== chpB – protein-glutamate methylesterase, Pseudomonas aeruginosa ==

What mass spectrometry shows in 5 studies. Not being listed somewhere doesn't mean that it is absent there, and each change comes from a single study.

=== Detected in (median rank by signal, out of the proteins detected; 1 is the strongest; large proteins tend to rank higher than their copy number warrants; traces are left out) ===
cultured cells — rank 2000 of 3800 (5 studies, 1800 to 2300)

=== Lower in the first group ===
oxaborole-resistant mutant 10 vs wild type — Pseudomonas aeruginosa cultured in LB medium to early stationary phase — 1.8-fold (n=4)
oxaborole-resistant mutant 11 vs wild type — Pseudomonas aeruginosa cultured in LB medium to early stationary phase — 1.7-fold (n=4)